Title: ZMO1845 (PhnA protein), Zymomonas mobilis

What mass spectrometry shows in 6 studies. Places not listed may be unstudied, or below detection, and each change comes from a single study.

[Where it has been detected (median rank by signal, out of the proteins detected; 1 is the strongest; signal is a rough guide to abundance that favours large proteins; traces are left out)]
* cultured cells; #580 of 1500 (6 studies, 440 to 780)

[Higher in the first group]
* 100% hydrolysate vs minimal medium — Zymomonas mobilis ZM4 cultures grown anaerobically — 1.9-fold (n=3)

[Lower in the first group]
* cellobiose-adapted growth vs glucose growth — extracellular fraction (culture supernatant) of Zymomonas mobilis ZM4 expressing Caulobacter crescentus glycosyl hydrolase GH3 — 3.2-fold (n=3)
* aerobic vs anaerobic growth, rich medium, growth phase — Zymomonas mobilis ZM4 cells grown in rich medium with glucose — 2-fold (n=3)
* aerobic vs anaerobic growth, rich medium, stationary phase — Zymomonas mobilis ZM4 cells grown in rich medium with glucose — 3-fold (n=3)
* 6 h vs first sample during ammonium-limited shift to N2 fixation — anaerobic minimal-medium cultures of Zymomonas mobilis ZM4 grown on glucose — 1.5-fold (n=3)
* 0.15 M isobutanol vs untreated minimal medium — Zymomonas mobilis ZM4 cultures grown anaerobically — 1.9-fold (n=4)